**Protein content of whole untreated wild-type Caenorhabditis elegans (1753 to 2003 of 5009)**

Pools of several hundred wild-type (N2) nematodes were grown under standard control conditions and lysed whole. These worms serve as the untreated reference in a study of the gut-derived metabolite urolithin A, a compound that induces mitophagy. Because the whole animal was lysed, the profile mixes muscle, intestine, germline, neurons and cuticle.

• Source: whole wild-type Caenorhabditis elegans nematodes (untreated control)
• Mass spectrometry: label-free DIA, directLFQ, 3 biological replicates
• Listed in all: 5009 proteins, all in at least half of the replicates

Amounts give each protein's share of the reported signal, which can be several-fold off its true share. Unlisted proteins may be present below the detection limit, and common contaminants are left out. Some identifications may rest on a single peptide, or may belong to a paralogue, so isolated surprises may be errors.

Gene	Name	Abundance (ppm)
rskn-2	Putative ribosomal protein S6 kinase alpha-2	44
T23G5.2	CRAL-TRIO domain-containing protein T23G5.2	44
C14H10.3	Pyridoxal-dependent decarboxylase domain-containing protein 1	44
msi-1	RNA-binding protein Musashi homolog 1	44
mrpl-13	Ribosomal protein L13	44
ctsa-1.2	Serine carboxypeptidase ctsa-1.2	44
tag-153	NOT2/NOT3/NOT5 C-terminal domain-containing protein	44
C05D9.3	Uncharacterized integrin beta-like protein C05D9.3	44
CELE_F49E2.2	SH3 domain-containing protein	44
faxc-2	Failed axon connections homolog	44
kgb-1	GLH-binding kinase 1	44
CELE_F47B7.2	Sulfhydryl oxidase	44
CELE_Y38C1AA.7	DUF7087 domain-containing protein	44
CELE_Y10G11A.1	5'-nucleotidase	44
mix-1	Mitotic chromosome and X-chromosome-associated protein mix-1	44
mrpl-41	Large ribosomal subunit protein mL41	44
tag-10	Protein TolB	44
tps-2	Alpha,alpha-trehalose-phosphate synthase [UDP-forming] 2	44
hgo-1	Homogentisate 1,2-dioxygenase	44
Y54E10A.11	E3 ubiquitin-protein ligase listerin	44
ced-10	Ras-related protein ced-10	44
mpc-2	Probable mitochondrial pyruvate carrier 2	44
metl-1	tRNA (guanine-N(7)-)-methyltransferase	44
pfn-3	Profilin-3	43
haf-6	Mitochondrial potassium channel ATP-binding subunit	43
mrp-5	Multidrug resistance-associated protein 5	43
gly-3	Polypeptide N-acetylgalactosaminyltransferase 3	43
syf-3	Pre-mRNA-splicing factor Syf1/CRNKL1-like C-terminal HAT-repeats domain-containing protein	43
C24D10.6	CHCH domain-containing protein	43
tram-1	Translocating chain-associated membrane protein	43
rpc-1	DNA-directed RNA polymerase subunit	43
F36G3.2	Uncharacterized protein F36G3.2	43
edc-3	DFDF domain-containing protein	43
hpo-8	Very-long-chain (3R)-3-hydroxyacyl-CoA dehydratase hpo-8	43
ges-1	Gut esterase 1	43
prp-21	Pre-RNA processing 21	43
rae-1	mRNA export factor rae-1	43
ZK632.4	Probable mannose-6-phosphate isomerase	43
bpnt-1	3'(2'),5'-bisphosphate nucleotidase 1	43
CELE_T25B9.1	Aminotransferase class I/classII large domain-containing protein	43
dnj-16	J domain-containing protein	43
glt-1	Excitatory amino acid transporter	43
wdr-46	WD repeat-containing protein 46	43
B0495.9	Uncharacterized protein B0495.9	43
strl-1	Steroidogenic acute regulatory-like protein 1	43
unc-18	Acetylcholine regulator unc-18	43
ugt-40	glucuronosyltransferase	43
mrpl-4	Large ribosomal subunit protein uL4m	43
oig-2	Ig-like domain-containing protein	42
CELE_F25G6.9	Signal recognition particle 14 kDa protein	42
CELE_F44E5.1	ATP synthase subunit e, mitochondrial	42
rpoa-49	RNA polymerase I associated factor, A49-like protein	42
hip-1	STI1 domain-containing protein	42
CELE_F36D1.8	Carbohydrate sulfotransferase	42
pwp-1	WD_REPEATS_REGION domain-containing protein	42
acl-2	Putative 1-acyl-sn-glycerol-3-phosphate acyltransferase acl-2	42
cas-2	C-CAP/cofactor C-like domain-containing protein	42
rap-1	Ras-related protein Rap-1	42
gcp-2.1	Glutamate carboxypeptidase 2 homolog	42
CELE_Y39A3CL.4	TLDc domain-containing protein	42
unc-11	Phosphatidylinositol-binding clathrin assembly protein unc-11	42
rfc-2	Replication factor C subunit 2	42
gst-42	Probable maleylacetoacetate isomerase	42
Y51H4A.7	Probable urocanate hydratase	42
gck-1	Germinal center kinase 1	42
CELE_F17C8.9	Aspartate dehydrogenase domain-containing protein	41
ntl-4	CCR4-NOT transcription complex subunit 4	41
npp-22	Nucleoporin ndc-1	41
fntb-1	Protein farnesyltransferase subunit beta	41
R144.12	Uncharacterized protein R144.12	41
fat-5	Delta(9)-fatty-acid desaturase fat-5	41
pcp-2	Peptidase S28	41
C06H2.2	Phosphatidylcholine transfer protein	41
arx-6	Probable actin-related protein 2/3 complex subunit 4	41
mex-6	Zinc finger protein mex-6	41
pptr-2	Serine/threonine protein phosphatase 2A regulatory subunit	41
tbcb-1	Tubulin-specific chaperone B	41
hat-1	Histone acetyltransferase type B catalytic subunit	41
CELE_F32A5.8	DeHydrogenases, Short chain	41
CELE_D1086.3	T20D4.11-like domain-containing protein	41
acin-1	SAP domain-containing protein	41
gly-7	Probable N-acetylgalactosaminyltransferase 7	41
zig-9	Ig-like domain-containing protein	40
CELE_T01B7.5	Sas10 C-terminal domain-containing protein	40
par-1	Serine/threonine-protein kinase par-1	40
unc-61	Septin-type G domain-containing protein	40
glh-2	ATP-dependent RNA helicase glh-2	40
F09E5.8	Pyridoxal phosphate homeostasis protein	40
agef-1	SEC7 domain-containing protein	40
twk-18	TWiK family of potassium channels protein 18	40
CELE_Y50D4B.4	PAW domain-containing protein	40
ebp-1	Microtubule End Binding Protein	40
mua-3	Transmembrane cell adhesion receptor mua-3	40
CELE_T16G1.9	EIF3k	40
ttc-37	TPR_REGION domain-containing protein	40
let-268	Multifunctional procollagen lysine hydroxylase and glycosyltransferase	40
Y18D10A.9	Probable cytosolic iron-sulfur protein assembly protein CIAO1 homolog	40
glh-3/glh-1	ATP-dependent RNA helicase glh-3	40
hrg-7	Aspartic protease 10	40
F25G6.8	Signal recognition particle 14 kDa protein	40
tag-72	mRNA cap guanine-N(7) methyltransferase	40
D2023.4	Thialysine N-epsilon-acetyltransferase	40
CELE_R09H10.5	EGF-like domain-containing protein	40
cyn-2/cyn-7	Peptidyl-prolyl cis-trans isomerase 2	40
plst-1	Calponin-homology (CH) domain-containing protein	39
nuc-1	Deoxyribonuclease-2	39
pinn-4	Peptidyl-prolyl cis-trans isomerase	39
ZK550.6	Probable phytanoyl-CoA dioxygenase	39
mans-2	Mannosyl-oligosaccharide 1,2-alpha-mannosidase mans-2	39
CELE_ZK813.3	FIP (Fungus-Induced Protein) Related	39
prp-3	U4/U6 small nuclear ribonucleoprotein Prp3	39
cmtr-1	Cap-specific mRNA (nucleoside-2'-O-)-methyltransferase 1	39
npa-1	Nematode polyprotein allergen related, post-translationnally cleaved, the diverse 14.5 kDa cleavage products bind lipids and retinol (164.6 kD) (Npa-1)	39
trd-1	Tetratricopeptide repeat-containing protein trd-1	39
rpb-8	Probable DNA-directed RNA polymerases I, II, and III subunit RPABC3	39
ctr-9	RNA polymerase-associated protein CTR9	39
pus-1	Pseudouridylate synthase 1 homolog	39
B0035.15	Uncharacterized protein B0035.15	39
nprt-1	Nicotinate phosphoribosyltransferase	39
acs-22	Very long-chain fatty acid transport protein	39
klp-7	Kinesin-like protein	39
dhs-9	Dehydrogenase/reductase SDR family member 1	39
prmt-7	Protein arginine N-methyltransferase 7	39
kin-10	Casein kinase II subunit beta	39
CELE_Y23H5B.5	U3 small nucleolar RNA-associated protein 15 homolog	39
prmt-9	PRotein arginine MethylTransferase	39
rml-5	NAD(P)-binding domain-containing protein	38
grld-1	RRM domain-containing protein	38
ran-5	RanBD1 domain-containing protein	38
aman-2	Alpha-mannosidase	38
ego-1	RNA-directed RNA polymerase	38
F26E4.3	Uncharacterized peptidase C1-like protein F26E4.3	38
lsm-6	U6 snRNA-associated Sm-like protein LSm6	38
cdd-2	Cytidine deaminase	38
tni-1/unc-27	Troponin I 1	38
CELE_F35D11.4	CYTH domain-containing protein	38
mrpl-40	Large ribosomal subunit protein mL40	38
ncl-1	B-box type zinc finger protein ncl-1	38
col-19	Cuticle collagen 19	38
mrps-11	Ribosomal protein S11	38
T03F6.3	Glucosamine-6-phosphate deaminase	38
C55A6.12	THAP4-like heme-binding beta-barrel domain-containing protein	38
CELE_H05C05.1	RRM domain-containing protein	38
saps-1	Serine/threonine-protein phosphatase 6 regulatory subunit	38
csn-2	COP9 signalosome complex subunit 2	38
ttr-48	Transthyretin-like family protein	38
skpo-2	peroxidase	38
hum-5	Myosin IA	38
gst-27	glutathione transferase	38
CELE_ZK813.1	FIP (Fungus-Induced Protein) Related	37
CELE_F23B12.4	ShKT domain-containing protein	37
unc-32	V-type proton ATPase 116 kDa subunit a 1	37
ckb-2	Choline kinase B2	37
ubl-5	Ubiquitin-like protein 5	37
CELE_Y116A8C.30	NADH dehydrogenase [ubiquinone] 1 alpha subcomplex subunit 12	37
ula-1	NEDD8-activating enzyme E1 regulatory subunit	37
spk-1	Serine/threonine-protein kinase spk-1	37
CELE_ZK858.6	Transmembrane 9 superfamily member	37
C18B2.4	GRAM domain-containing protein	37
tbc-14	TBC1 domain family member 15	37
ctsa-3.1	Serine carboxypeptidase ctsa-3.1	37
srlf-7	SXP/RAL-2 family protein Ani s 5-like cation-binding domain-containing protein	37
gls-1	Germline survival defective-1	37
snr-5	Probable small nuclear ribonucleoprotein F	37
ddl-3	TPR_REGION domain-containing protein	37
top-1	DNA topoisomerase 1	37
tmed-1	GOLD domain-containing protein	37
natc-1	Protein MAK10 homolog	37
ubxn-3	UBX domain-containing protein 3	37
csnk-1	Casein kinase I gamma	37
spig-20	Neuropeptide-Like Protein	37
ifo-1	Intermediate Filament Organize	37
dli-1	Dynein light intermediate chain	37
snr-7	Probable small nuclear ribonucleoprotein G	36
tbg-1	Tubulin gamma chain	36
pph-4.1	Serine/threonine-protein phosphatase 4 catalytic subunit 1	36
vps-26	Vacuolar protein sorting-associated protein 26	36
dhs-18	Hydroxysteroid dehydrogenase-like protein 2	36
dnj-21	Mitochondrial import inner membrane translocase subunit TIM14	36
CELE_Y14H12B.1	C2H2-type domain-containing protein	36
metl-13	Methyltransferase domain-containing protein	36
CELE_T05F1.2	F-box associated domain-containing protein	36
cka-1	Choline/ethanolamine kinase	36
ZK1098.4	Translation initiation factor eIF2B subunit alpha	36
hil-5	Histone H1.5	36
dhcr-24	Delta(24)-sterol reductase homolog dhcr-24	36
mrpl-22	Large ribosomal subunit protein uL22m	36
coq-3	Ubiquinone biosynthesis O-methyltransferase, mitochondrial	36
mrps-18b	28S ribosomal protein S18-2, mitochondrial	36
dnj-10	DnaJ homolog dnj-10	36
CELE_Y66D12A.19	ArgoN domain-containing protein	36
CELE_Y41D4B.11	DUF1014-domain-containing protein	36
mrp-4	Multidrug resistance-associated protein 1	36
mig-22	Chondroitin sulfate synthase mig-22	36
uso-1	Uso1_p115_head domain-containing protein	36
cec-7	Chromo domain-containing protein	36
ras-2	GTP binding protein	36
clp-7	Calpain catalytic domain-containing protein	35
mpst-1	Putative thiosulfate sulfurtransferase mpst-1	35
ftn-2	Ferritin	35
col-160	Nematode cuticle collagen N-terminal domain-containing protein	35
ttr-2	Transthyretin-like protein 2	35
hpo-27	Maestro heat-like repeat-containing protein family member 1 homolog	35
CELE_F40F8.11	NADAR domain-containing protein	35
pcp-4	Prolyl Carboxy Peptidase like	35
ubxn-6	UBX domain-containing protein 6	35
bag-1	BAG family molecular chaperone regulator 1	35
CELE_Y55F3BR.6	SHSP domain-containing protein	35
CELE_W02H5.8	Triokinase/FMN cyclase	35
CELE_Y54H5A.2	Protein HGH1 homolog	35
CELE_ZC373.2	Secreted protein	35
acox-1.2	Acyl-coenzyme A oxidase acox-1.2	35
CELE_F53B3.6	RNA-binding protein 6	35
ZC412.3	Uncharacterized protein ZC412.3	35
cul-2	Cullin-2	35
nduf-2.2	Complex I-49kD	35
CELE_F01G4.4	CNH domain-containing protein	35
C46C2.2	Major facilitator superfamily (MFS) profile domain-containing protein	35
CELE_D1086.10	DUF281 domain-containing protein	35
C03H5.3	SRF-dependent transcription regulation-associated protein	35
rbm-22	Pre-mRNA-splicing factor RBM22	34
istr-1	IST1 homolog	34
CELE_Y39H10B.2	Viral A-type inclusion protein	34
sel-2	Putative neurobeachin homolog	34
ndub-3	NADH dehydrogenase [ubiquinone] 1 beta subcomplex subunit 3	34
C11D2.7	PUA domain-containing protein	34
CELE_F21H7.5	Major sperm protein	34
plrg-1	Pleiotropic regulator 1	34
CELE_Y47G6A.18	Golgi phosphoprotein 3 homolog sauron	34
unc-85	Probable histone chaperone asf-1	34
drh-3	Helicase ATP-binding domain-containing protein	34
hxk-1	Phosphotransferase	34
col-175	Nematode cuticle collagen N-terminal domain-containing protein	34
tric-1B.1	Trimeric intracellular cation channel type 1B.1	34
rol-1	Nematode cuticle collagen N-terminal domain-containing protein	34
pbo-1	EF-hand domain-containing protein	34
T01D1.4	Probable inactive acireductone dioxygenase 1	34
lrp-2	EGF-like domain-containing protein	34
cpr-4/cpr-5	Cathepsin B-like cysteine proteinase 4	34
CELE_K08D12.3	CCHC-type domain-containing protein	34
elo-6	Long chain fatty acid elongase 6	34
rpl-11.1	Large ribosomal subunit protein uL5A	34
epg-3	Ectopic P granules protein 3	34
mrp-7	Multidrug resistance protein mrp-7	34
CELE_T21B10.3	THO complex subunit 2	34
npp-23	WD_REPEATS_REGION domain-containing protein	34
ZK1127.5	Probable RNA 3'-terminal phosphate cyclase-like protein	34
dnj-1	DnaJ homolog subfamily B member 1	34
mrps-27	Ig-like domain-containing protein	34
mrps-7	Small ribosomal subunit protein uS7m	34
CELE_Y105C5B.5	DUF4440 domain-containing protein	34